ahcY – Adenosylhomocysteinase, Mycobacterium tuberculosis

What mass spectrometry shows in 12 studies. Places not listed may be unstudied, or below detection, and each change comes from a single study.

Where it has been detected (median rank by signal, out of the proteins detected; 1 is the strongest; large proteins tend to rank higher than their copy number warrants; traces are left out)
* cultured cells | #26 of 2000 (11 studies, middle half 20 to 78)

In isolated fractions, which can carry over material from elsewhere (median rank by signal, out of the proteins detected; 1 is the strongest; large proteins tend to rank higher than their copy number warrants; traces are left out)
* cultured cells, culture medium | #57 of 760 (2 studies, 31 to 83)

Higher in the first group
* zinc-limited vs zinc-replete medium [Mycobacterium tuberculosis H37Rv cultures in Sauton's medium]: 2.1-fold (n=3)

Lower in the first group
* acid stress pH 4.5 vs pH 6.5 [culture filtrate of Mycobacterium tuberculosis clinical isolate S169 cultures]: 5.3-fold (n=3)